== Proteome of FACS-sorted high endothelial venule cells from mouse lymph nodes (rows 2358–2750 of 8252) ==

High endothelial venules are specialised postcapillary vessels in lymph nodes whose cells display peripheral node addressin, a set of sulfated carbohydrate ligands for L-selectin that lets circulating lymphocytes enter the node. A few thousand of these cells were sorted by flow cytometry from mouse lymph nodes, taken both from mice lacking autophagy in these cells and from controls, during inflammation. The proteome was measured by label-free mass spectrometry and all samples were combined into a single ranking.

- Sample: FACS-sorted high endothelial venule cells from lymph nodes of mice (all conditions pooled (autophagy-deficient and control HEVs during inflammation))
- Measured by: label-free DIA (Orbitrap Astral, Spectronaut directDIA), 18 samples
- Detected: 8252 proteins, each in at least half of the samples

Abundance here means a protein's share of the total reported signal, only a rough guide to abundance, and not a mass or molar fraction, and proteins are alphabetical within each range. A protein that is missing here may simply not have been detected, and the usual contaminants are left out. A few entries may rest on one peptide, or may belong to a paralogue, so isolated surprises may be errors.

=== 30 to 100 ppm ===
- Adam9 – Disintegrin and metalloproteinase domain-containing protein 9
- Adk – Adenosine kinase
- Aga – N(4)-(beta-N-acetylglucosaminyl)-L-asparaginase
- Akap8 – A-kinase anchor protein 8
- Amdhd2 – N-acetylglucosamine-6-phosphate deacetylase
- Bag3 – BAG family molecular chaperone regulator 3
- Bcl2l1 – Bcl-2-like protein 1
- Bfar – Bifunctional apoptosis regulator
- Bnip1 – Vesicle transport protein SEC20
- Ces1c – Carboxylesterase 1C
- Chil3 – Chitinase-like protein 3
- Clpp – ATP-dependent Clp protease proteolytic subunit, mitochondrial
- Cp – Ceruloplasmin
- Csnk2a2 – Casein kinase II subunit alpha'
- Cutc – Copper homeostasis protein cutC homolog
- Def6 – Differentially expressed in FDCP 6
- Dhrs4 – Dehydrogenase/reductase SDR family member 4
- Dnajb1 – DnaJ homolog subfamily B member 1
- Dnajc9 – DnaJ homolog subfamily C member 9
- Efnb1 – Ephrin-B1
- Eif2a – Eukaryotic translation initiation factor 2A
- Enpp3 – Ectonucleotide pyrophosphatase/phosphodiesterase family member 3
- Fen1 – Flap endonuclease 1
- Fut7 – Alpha-(1,3)-fucosyltransferase 7
- G3bp2 – Ras GTPase-activating protein-binding protein 2
- Gga1 – ADP-ribosylation factor-binding protein GGA1
- Ggps1 – Geranylgeranyl pyrophosphate synthase
- Gng10 – Guanine nucleotide-binding protein G(I)/G(S)/G(O) subunit gamma-10
- Gpaa1 – GPI-anchor transamidase component GPAA1
- Gps1 – COP9 signalosome complex subunit 1
- Gsk3b – Glycogen synthase kinase-3 beta
- Hspa13 – Heat shock 70 kDa protein 13
- Ier3ip1 – Immediate early response 3-interacting protein 1
- Il4i1 – L-amino-acid oxidase
- Insrr – Insulin receptor-related protein
- Ipo7 – Importin-7
- Itpr1 – Inositol 1,4,5-trisphosphate-gated calcium channel ITPR1
- Kdsr – 3-ketodihydrosphingosine reductase
- Lclat1 – Lysocardiolipin acyltransferase 1
- Lpcat4 – Lysophospholipid acyltransferase LPCAT4
- Lyar – Cell growth-regulating nucleolar protein
- Lyrm4 – LYR motif-containing protein 4
- Map1lc3a – Microtubule-associated protein 1 light chain 3 alpha
- Map1lc3b – Microtubule-associated protein 1 light chain 3 beta
- Map7d1 – MAP7 domain-containing protein 1
- Mcc – Mutated in colorectal cancers
- Mdp1 – Magnesium-dependent phosphatase 1
- Mecr – Enoyl-[acyl-carrier-protein] reductase, mitochondrial
- Mfap1a/Mfap1b – Microfibrillar-associated protein 1A
- Mgst3 – Glutathione S-transferase 3, mitochondrial
- Mrps34 – Small ribosomal subunit protein mS34
- Mtmr2 – Phosphatidylinositol-3,5-bisphosphate 3-phosphatase MTMR2
- Nasp – Nuclear autoantigenic sperm protein
- Ncbp2 – Nuclear cap-binding protein subunit 2
- Nedd4l – E3 ubiquitin-protein ligase NEDD4-like
- Nfkb1 – Nuclear factor NF-kappa-B p105 subunit
- Nhp2 – H/ACA ribonucleoprotein complex subunit 2
- Npepps – Puromycin-sensitive aminopeptidase
- Nr3c1 – Glucocorticoid receptor
- Nrm – Nurim
- Nudt4 – Diphosphoinositol polyphosphate phosphohydrolase 2
- Nup35 – Nucleoporin NUP35
- Pds5a – Sister chromatid cohesion protein PDS5 homolog A
- Pfas – Phosphoribosylformylglycinamidine synthase
- Pfdn6 – Prefoldin subunit 6
- Phf3 – PHD finger protein 3
- Pigs – GPI-anchor transamidase component PIGS
- Plin3 – Perilipin-3
- Plod1 – Procollagen-lysine,2-oxoglutarate 5-dioxygenase 1
- Plrg1 – Pleiotropic regulator 1
- Pofut2 – GDP-fucose protein O-fucosyltransferase 2
- Polr2e – DNA-directed RNA polymerases I, II, and III subunit RPABC1
- Ppp1r18 – Phostensin
- Ppp1r2 – Protein phosphatase inhibitor 2
- Ppp1r9b – Neurabin-2
- Ppp6r3 – Serine/threonine-protein phosphatase 6 regulatory subunit 3
- Pqbp1 – Polyglutamine-binding protein 1
- Prpf38b – Pre-mRNA-splicing factor 38B
- Pttg1ip – Pituitary tumor-transforming gene 1 protein-interacting protein
- Rab4b – Ras-related protein Rab-4B
- Rap1gds1 – Rap1 GTPase-GDP dissociation stimulator 1
- Reep3 – Receptor expression-enhancing protein 3
- Rftn1 – Raftlin
- Rgcc – Regulator of cell cycle RGCC
- Rhot1 – Mitochondrial Rho GTPase 1
- Rmdn3 – Regulator of microtubule dynamics protein 3
- Rpa3 – Replication protein A 14 kDa subunit
- Rufy1 – RUN and FYVE domain-containing protein 1
- Sars2 – Serine--tRNA ligase, mitochondrial
- Scpep1 – Retinoid-inducible serine carboxypeptidase
- Serpina1a – Alpha-1-antitrypsin 1-1
- Serpinb6b – NK13
- Sgpl1 – Sphingosine-1-phosphate lyase 1
- Slc12a4 – Solute carrier family 12 member 4
- Smndc1 – Survival of motor neuron-related-splicing factor 30
- Srm – Spermidine synthase
- Stat2 – Signal transducer and activator of transcription 2
- Stk25 – Serine/threonine-protein kinase 25
- Stx2 – Syntaxin-2
- Stx6 – Syntaxin-6
- Sumf2 – Inactive C-alpha-formylglycine-generating enzyme 2
- Tgfb1i1 – Transforming growth factor beta-1-induced transcript 1 protein
- Thumpd1 – THUMP domain-containing protein 1
- Timm10 – Mitochondrial import inner membrane translocase subunit Tim10
- Tmem201 – Transmembrane protein 201
- Tollip – Toll-interacting protein
- Tomm6 – Mitochondrial import receptor subunit TOM6 homolog
- Trip12 – E3 ubiquitin-protein ligase TRIP12
- Trnt1 – CCA tRNA nucleotidyltransferase 1, mitochondrial
- Usp9x – Ubiquitin carboxyl-terminal hydrolase 9X
- Wdr43 – WD repeat-containing protein 43
- Wipf1 – WAS/WASL-interacting protein family member 1
- Xpnpep1 – Xaa-Pro aminopeptidase 1
- Yipf3 – Protein YIPF3
- Zc3hav1 – Zinc finger CCCH-type antiviral protein 1
- Zfpl1 – Zinc finger protein-like 1
- Zfr – Zinc finger RNA-binding protein

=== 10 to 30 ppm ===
- Aacs – Acetoacetyl-CoA synthetase
- Abcc4 – ATP-binding cassette sub-family C member 4
- Abcf2 – ATP-binding cassette sub-family F member 2
- Acap2 – Arf-GAP with coiled-coil, ANK repeat and PH domain-containing protein 2
- Acox3 – Peroxisomal acyl-coenzyme A oxidase 3
- Acvrl1 – Activin receptor type-1-like
- Acyp1 – Acylphosphatase-1
- Agps – Alkyldihydroxyacetonephosphate synthase, peroxisomal
- Ankfy1 – Rabankyrin-5
- Ano10 – Anoctamin-10
- Anpep – Aminopeptidase N
- Ap3m1 – AP-3 complex subunit mu-1
- Appl1 – DCC-interacting protein 13-alpha
- Aqr – RNA helicase aquarius
- Arhgap27 – Rho GTPase-activating protein 27
- Arhgef12 – Rho guanine nucleotide exchange factor 12
- Asah2 – Neutral ceramidase
- Atad1 – Outer mitochondrial transmembrane helix translocase
- Atp11c – Phospholipid-transporting ATPase 11C
- Atp2a3 – Sarcoplasmic/endoplasmic reticulum calcium ATPase 3
- Atp6v1h – V-type proton ATPase subunit H
- Auh – Methylglutaconyl-CoA hydratase, mitochondrial
- B3gnt3 – N-acetyllactosaminide beta-1,3-N-acetylglucosaminyltransferase 3
- Bcl2l13 – Bcl-2-like protein 13
- Bles03 – UPF0696 protein C11orf68 homolog
- Brix1 – Ribosome biogenesis protein BRX1 homolog
- Btd – Biotinidase
- C1qtnf1 – Complement C1q tumor necrosis factor-related protein 1
- C2cd2 – C2 domain-containing protein 2
- Cdk2ap1 – Cyclin-dependent kinase 2-associated protein 1
- Cdkn1b – Cyclin-dependent kinase inhibitor 1B
- Cfap43 – Cilia- and flagella-associated protein 43
- Chmp1b2 – Charged multivesicular body protein 1B2
- Clasp1 – CLIP-associating protein 1
- Clec2d – C-type lectin domain family 2 member D
- Clptm1l – Lipid scramblase CLPTM1L
- Cmc2 – COX assembly mitochondrial protein 2 homolog
- Cmtm6 – CKLF-like MARVEL transmembrane domain-containing protein 6
- Cmtr1 – Cap-specific mRNA (nucleoside-2'-O-)-methyltransferase 1
- Cnot1 – CCR4-NOT transcription complex subunit 1
- Cnp – 2',3'-cyclic-nucleotide 3'-phosphodiesterase
- Coasy – Bifunctional coenzyme A synthase
- Commd10 – COMM domain-containing protein 10
- Cops2 – COP9 signalosome complex subunit 2
- Cops6 – COP9 signalosome complex subunit 6
- Coro2b – Coronin-2B
- Cox17 – Cytochrome c oxidase copper chaperone
- Cpox – Oxygen-dependent coproporphyrinogen-III oxidase, mitochondrial
- Cpsf3 – Cleavage and polyadenylation specificity factor subunit 3
- Crat – Carnitine O-acetyltransferase
- Csf2rb2 – Interleukin-3 receptor class 2 subunit beta
- Cst3 – Cystatin-C
- Cul3 – Cullin-3
- Dctn4 – Dynactin subunit 4
- Ddx47 – Probable ATP-dependent RNA helicase DDX47
- Degs1 – Sphingolipid delta(4)-desaturase DES1
- Dennd3 – DENN domain-containing protein 3
- Denr – Density-regulated protein
- Dguok – Deoxyguanosine kinase, mitochondrial
- Dhdh – Trans-1,2-dihydrobenzene-1,2-diol dehydrogenase
- Diaph2 – Protein diaphanous homolog 2
- Dlg1 – Disks large homolog 1
- Dpp7 – Dipeptidyl peptidase 2
- Dtd1 – D-aminoacyl-tRNA deacylase 1
- Dtymk – Thymidylate kinase
- Eif5b – Eukaryotic translation initiation factor 5B
- Emc10 – ER membrane protein complex subunit 10
- Emc4 – ER membrane protein complex subunit 4
- Endog – Endonuclease G, mitochondrial
- Erbin – Erbin
- Evpl – Envoplakin
- Exoc3 – Exocyst complex component 3
- F13a1 – Coagulation factor XIII A chain
- Fbxo22 – F-box only protein 22
- Fbxo6 – F-box only protein 6
- Fdx1 – Adrenodoxin, mitochondrial
- Fdxr – NADPH:adrenodoxin oxidoreductase, mitochondrial
- Fga – Fibrinogen alpha chain
- Fibcd1 – Fibrinogen C domain-containing protein 1
- Fmo5 – Flavin-containing monooxygenase 5
- Fndc3b – Fibronectin type III domain-containing protein 3B
- Gabarapl2 – Gamma-aminobutyric acid receptor-associated protein-like 2
- Gapvd1 – GTPase-activating protein and VPS9 domain-containing protein 1
- Gclm – Glutamate--cysteine ligase regulatory subunit
- Gfer – FAD-linked sulfhydryl oxidase ALR
- Gfm1 – Elongation factor G, mitochondrial
- Gfpt1 – Glutamine--fructose-6-phosphate aminotransferase [isomerizing] 1
- Gfus – GDP-L-fucose synthase
- Ghitm – Growth hormone-inducible transmembrane protein
- Glipr2 – Golgi-associated plant pathogenesis-related protein 1
- Gng2 – Guanine nucleotide-binding protein G(I)/G(S)/G(O) subunit gamma-2
- Golga5 – Golgin subfamily A member 5
- Golph3l – Golgi phosphoprotein 3-like
- Gosr1 – Golgi SNAP receptor complex member 1
- Gpihbp1 – Glycosylphosphatidylinositol-anchored high density lipoprotein-binding protein 1
- Gpkow – G-patch domain and KOW motifs-containing protein
- Grcc10 – Protein C10
- Grhpr – Glyoxylate reductase/hydroxypyruvate reductase
- Gsto1 – Glutathione S-transferase omega-1
- H2-Aa – H-2 class II histocompatibility antigen, A-K alpha chain
- H2ab1 – Histone H2A
- Hacd3 – Very-long-chain (3R)-3-hydroxyacyl-CoA dehydratase 3
- Hdac7 – Histone deacetylase 7
- Hsdl2 – Hydroxysteroid dehydrogenase-like protein 2
- Htatsf1 – 17S U2 SnRNP complex component HTATSF1
- Htra2 – Serine protease HTRA2, mitochondrial
- Idi1 – Isopentenyl-diphosphate Delta-isomerase 1
- Ifit1 – Antiviral innate immune response effector IFIT1
- Ighv1-31 – Immunoglobulin heavy variable 1-31
- Igkv14-111 – Ig kappa chain V-V region L6
- Il2rg – Cytokine receptor common subunit gamma
- Inpp5d – Phosphatidylinositol 3,4,5-trisphosphate 5-phosphatase 1
- Irf2bpl – Probable E3 ubiquitin-protein ligase IRF2BPL
- Kank2 – KN motif and ankyrin repeat domain-containing protein 2
- Kif1b – Kinesin-like protein KIF1B
- Krt19 – Keratin, type I cytoskeletal 19
- Lancl2 – LanC-like protein 2
- Lpl – Lipoprotein lipase
- Lsm14a – Protein LSM14 homolog A
- Ltv1 – Protein LTV1 homolog
- Luc7l – Putative RNA-binding protein Luc7-like 1
- Luzp1 – Leucine zipper protein 1
- Man2b2 – Epididymis-specific alpha-mannosidase
- Mapk12 – Mitogen-activated protein kinase 12
- Mapk14 – Mitogen-activated protein kinase 14
- Mapk8ip3 – C-Jun-amino-terminal kinase-interacting protein 3
- Mapre2 – Microtubule-associated protein RP/EB family member 2
- Mavs – Mitochondrial antiviral-signaling protein
- Mcm7 – DNA replication licensing factor MCM7
- Mcrip1 – Mapk-regulated corepressor-interacting protein 1
- Mcu – Calcium uniporter protein, mitochondrial
- Mindy1 – Ubiquitin carboxyl-terminal hydrolase MINDY-1
- Mix23 – Protein MIX23
- Mpp1 – 55 kDa erythrocyte membrane protein
- Mri1 – Methylthioribose-1-phosphate isomerase
- Mrrf – Ribosome-recycling factor, mitochondrial
- Msra – Mitochondrial peptide methionine sulfoxide reductase
- Mtx2 – Metaxin-2
- Myl9 – Myosin regulatory light polypeptide 9
- Myof – Myoferlin
- Nae1 – NEDD8-activating enzyme E1 regulatory subunit
- Ndrg3 – Protein NDRG3
- Ndufa1 – NADH dehydrogenase [ubiquinone] 1 alpha subcomplex subunit 1
- Nelfb – Negative elongation factor B
- Nfyb – Nuclear transcription factor Y subunit beta
- Niban1 – Protein Niban 1
- Nif3l1 – NIF3-like protein 1
- Nipsnap3b – Protein NipSnap homolog 3B
- Nmral1 – NmrA-like family domain-containing protein 1
- Nop16 – Nucleolar protein 16
- Nop2 – 28S rRNA (cytosine-C(5))-methyltransferase
- Nploc4 – Nuclear protein localization protein 4 homolog
- Nudt5 – ADP-sugar pyrophosphatase
- Nup214 – Nuclear pore complex protein Nup214
- Nup88 – Nuclear pore complex protein Nup88
- Ogt – UDP-N-acetylglucosamine--peptide N-acetylglucosaminyltransferase 110 kDa subunit
- Os9 – Protein OS-9
- Osbpl5 – Oxysterol-binding protein-related protein 5
- P4ha1 – Prolyl 4-hydroxylase subunit alpha-1
- Pacs1 – Phosphofurin acidic cluster sorting protein 1
- Pafah1b3 – Platelet-activating factor acetylhydrolase IB subunit alpha1
- Paip1 – Polyadenylate-binding protein-interacting protein 1
- Parp14 – Protein mono-ADP-ribosyltransferase PARP14
- Pbdc1 – Protein PBDC1
- Pcp4l1 – Purkinje cell protein 4-like protein 1
- Pdcd4 – Programmed cell death protein 4
- Pdcl3 – Phosducin-like protein 3
- Pdxdc1 – Pyridoxal-dependent decarboxylase domain-containing protein 1
- Pes1 – Pescadillo homolog
- Pgam5 – Serine/threonine-protein phosphatase PGAM5, mitochondrial
- Phc2 – Polyhomeotic-like protein 2
- Pik3c3 – Phosphatidylinositol 3-kinase catalytic subunit type 3
- Pin1 – Peptidyl-prolyl cis-trans isomerase NIMA-interacting 1
- Pkn1 – Serine/threonine-protein kinase N1
- Plaa – Phospholipase A-2-activating protein
- Plcb3 – 1-phosphatidylinositol 4,5-bisphosphate phosphodiesterase beta-3
- Polr1e – DNA-directed RNA polymerase I subunit RPA49
- Polr2d – DNA-directed RNA polymerase II subunit RPB4
- Polr2h – DNA-directed RNA polymerases I, II, and III subunit RPABC3
- Ppbp – Chemokine subfamily B Cys-X-Cys
- Ppp1cc – Serine/threonine-protein phosphatase PP1-gamma catalytic subunit
- Ppp1r12c – Protein phosphatase 1 regulatory subunit 12C
- Ppp2r5d – Serine/threonine-protein phosphatase 2A 56 kDa regulatory subunit
- Ppp6c – Serine/threonine-protein phosphatase 6 catalytic subunit
- Procr – Endothelial protein C receptor
- Prpf38a – Pre-mRNA-splicing factor 38A
- Ptdss1 – Phosphatidylserine synthase 1
- Ptgr2 – Prostaglandin reductase 2
- Rab22a – Ras-related protein Rab-22A
- Rab32 – Ras-related protein Rab-32
- Rab6b – Ras-related protein Rab-6B
- Rabac1 – Prenylated Rab acceptor protein 1
- Rabep2 – Rab GTPase-binding effector protein 2
- Rad23a – UV excision repair protein RAD23 homolog A
- Ramp2 – Receptor activity-modifying protein 2
- Rap2b – Ras-related protein Rap-2b
- Rbm12 – RNA-binding protein 12
- Rbm15 – RNA-binding protein 15
- Rdh10 – Retinol dehydrogenase 10
- Rela – Transcription factor p65
- Rgl2 – Ral guanine nucleotide dissociation stimulator-like 2
- Rhob – Rho-related GTP-binding protein RhoB
- Rpa2 – Replication protein A 32 kDa subunit
- Rpia – Ribose-5-phosphate isomerase
- Rpl22l1 – Ribosomal protein eL22-like 1
- Rsl24d1 – Probable ribosome biogenesis protein RLP24
- Rwdd4 – RWD domain-containing protein 4
- Scaf8 – SR-related and CTD-associated factor 8
- Scamp2 – Secretory carrier-associated membrane protein 2
- Sccpdh – Saccharopine dehydrogenase-like oxidoreductase
- Sel1l – Protein sel-1 homolog 1
- Serinc3 – Serine incorporator 3
- Setd4 – SET domain-containing protein 4
- Sirt7 – NAD-dependent protein deacetylase sirtuin-7
- Slc12a9 – Solute carrier family 12 member 9
- Slc14a1 – Urea transporter 1
- Slc29a1 – Equilibrative nucleoside transporter 1
- Slc44a1 – Choline transporter-like protein 1
- Slc50a1 – Sugar transporter SWEET1
- Slco2b1 – Solute carrier organic anion transporter family member 2B1
- Slu7 – Pre-mRNA-splicing factor SLU7
- Smad2 – Mothers against decapentaplegic homolog 2
- Smap1 – Stromal membrane-associated protein 1
- Srp72 – Signal recognition particle subunit SRP72
- St3gal4 – CMP-N-acetylneuraminate-beta-galactosamide-alpha-2,3-sialyltransferase 4
- Strip1 – Striatin-interacting protein 1
- Strn3 – Striatin-3
- Stx5 – Syntaxin-5
- Stx8 – Syntaxin-8
- Supt6h – Transcription elongation factor SPT6
- Surf6 – Surfeit locus protein 6
- Syap1 – Synapse-associated protein 1
- Syne3 – Nesprin-3
- Tacc1 – Transforming acidic coiled-coil-containing protein 1
- Tada2b – Transcriptional adaptor 2B
- Tarbp1 – tRNA (guanosine(18)-2'-O)-methyltransferase TARBP1
- Tars2 – Threonine--tRNA ligase, mitochondrial
- Tbc1d15 – TBC1 domain family member 15
- Tbl2 – Transducin beta-like protein 2
- Tgoln1 – Trans-Golgi network integral membrane protein 1
- Thbd – Thrombomodulin
- Thoc5 – THO complex subunit 5 homolog
- Thoc6 – THO complex subunit 6 homolog
- Tm9sf1 – Transmembrane 9 superfamily member 1
- Tmed3 – Transmembrane emp24 domain-containing protein 3
- Tmem11 – Transmembrane protein 11, mitochondrial
- Tmem176b – Transmembrane protein 176B
- Tmem182 – Transmembrane protein 182
- Tnxb – Tenascin XB
- Tppp – Tubulin polymerization-promoting protein
- Tpst2 – Protein-tyrosine sulfotransferase 2
- Tram1 – Translocating chain-associated membrane protein 1
- Trappc13 – Trafficking protein particle complex subunit 13
- Trappc5 – Trafficking protein particle complex subunit 5
- Trir – Telomerase RNA component interacting RNase
- Ttc38 – Tetratricopeptide repeat protein 38
- Ttll12 – Tubulin--tyrosine ligase-like protein 12
- Uaca – Uveal autoantigen with coiled-coil domains and ankyrin repeats
- Uap1l1 – UDP-N-acetylhexosamine pyrophosphorylase-like protein 1
- Uba3 – NEDD8-activating enzyme E1 catalytic subunit
- Ubxn7 – UBX domain-containing protein 7
- Uchl3 – Ubiquitin carboxyl-terminal hydrolase isozyme L3
- Ugp2 – UTP--glucose-1-phosphate uridylyltransferase
- Ushbp1 – Harmonin-binding protein USHBP1
- Usp4 – Ubiquitin carboxyl-terminal hydrolase 4
- Vac14 – Protein VAC14 homolog
- Vamp7 – Vesicle-associated membrane protein 7
- Vkorc1l1 – Vitamin K epoxide reductase complex subunit 1-like protein 1
- Vps28 – Vacuolar protein sorting-associated protein 28 homolog
- Vps45 – Vacuolar protein sorting-associated protein 45
- Vrk3 – Serine/threonine-protein kinase VRK3
- Wasl – Actin nucleation-promoting factor WASL
- Wdr18 – WD repeat-containing protein 18
- Yap1 – Transcriptional coactivator YAP1
- Zc3h18 – Zinc finger CCCH domain-containing protein 18
- Znf326 – DBIRD complex subunit ZNF326